**Schizosaccharomyces pombe scs22 Vesicle-associated membrane protein-associated protein scs22 [Q10484]**

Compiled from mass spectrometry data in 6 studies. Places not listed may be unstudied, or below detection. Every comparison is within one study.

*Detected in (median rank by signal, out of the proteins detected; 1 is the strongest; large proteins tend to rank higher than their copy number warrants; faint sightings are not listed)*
- cultured cells: #900 of 1800 (4 studies, 600 to 1500)

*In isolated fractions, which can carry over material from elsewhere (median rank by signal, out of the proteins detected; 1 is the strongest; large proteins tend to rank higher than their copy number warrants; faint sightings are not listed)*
- cultured cells, culture medium: #450 of 2800 (1 study)

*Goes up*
- thiamine (4 h, slp1 repression) vs 0 h [fission yeast p41-nmt1:slp1 cells grown in EMM]: 1.8× (n=4)
- thiamine (5 h, slp1 repression) vs 0 h [fission yeast p41-nmt1:slp1 cells grown in EMM]: 1.7× (n=4)
- thiamine (6 h, slp1 repression) vs 0 h [fission yeast p41-nmt1:slp1 cells grown in EMM]: 1.6× (n=4)
- phosphate-free medium for 4 h vs before starvation [Schizosaccharomyces pombe whole-cell lysates]: 1.6×
- phosphate-free medium for 8 h vs before starvation [Schizosaccharomyces pombe whole-cell lysates]: 2.5×
- phosphate-free medium for 12 h vs before starvation [Schizosaccharomyces pombe whole-cell lysates]: 2.3×
- phosphate-free medium for 24 h vs before starvation [Schizosaccharomyces pombe whole-cell lysates]: 2.3×

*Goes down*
- phosphate starvation for 12 h vs phosphate-replete medium [culture medium of Schizosaccharomyces pombe cells grown in defined synthetic medium for 12 h]: 1.5× (n=3)